== Danio rerio otub1b Ubiquitin thioesterase [F6P1A9] ==

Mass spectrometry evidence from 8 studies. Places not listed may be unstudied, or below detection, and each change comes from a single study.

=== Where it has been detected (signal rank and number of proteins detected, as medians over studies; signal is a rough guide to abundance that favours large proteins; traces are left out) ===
sperm [rank 840 of 4700 (1 study)]
testis [rank 450 of 1100 (1 study)]
ventricle [rank 1200 of 5000 (1 study)]
atrium [rank 1400 of 5300 (1 study)]
endothelial cells [rank 1200 of 2000 (1 study)]
eye [rank 1700 of 2700 (1 study)]
larval trunk [rank 2500 of 5700 (1 study)]
liver [rank 2500 of 5200 (1 study)]

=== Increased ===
day 28 (late stationary phase) vs day 4 (early exponential phase) [zebrafish PAC2 embryonic cell line cultured cells]: 1.8× (n=3)